# Transmembrane protease serine 3 (TMPRSS3) in Homo sapiens [P57727]

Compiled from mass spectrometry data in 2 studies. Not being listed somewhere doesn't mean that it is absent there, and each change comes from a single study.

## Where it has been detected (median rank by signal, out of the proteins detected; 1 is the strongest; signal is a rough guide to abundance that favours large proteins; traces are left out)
COR-L24 cells: no. 3000 of 8500 (1 study)

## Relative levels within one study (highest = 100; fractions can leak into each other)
COR-L24 cells 100

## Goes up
gefitinib (24 h) vs untreated, both with control siRNA [human A431 epidermoid carcinoma cells]: 2.1x (n=3)
gefitinib (48 h) vs untreated, both with control siRNA [human A431 epidermoid carcinoma cells]: 4.6x (n=3)